5578745 (53-BP1_Tudor domain-containing protein) in Aedes aegypti [A0A6I8TUG6]

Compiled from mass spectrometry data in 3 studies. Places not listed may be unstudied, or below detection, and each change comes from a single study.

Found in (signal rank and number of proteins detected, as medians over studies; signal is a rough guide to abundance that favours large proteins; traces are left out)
- testis (Aedes aegypti with Wolbachia pipientis): #190 of 2400 (1 study)
- larva: #460 of 860 (1 study)
- Aag-2 cells: #920 of 1400 (1 study)

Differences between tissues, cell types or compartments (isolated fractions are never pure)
- early embryo vs testis [Aedes aegypti]: quantified only in testis (n=3)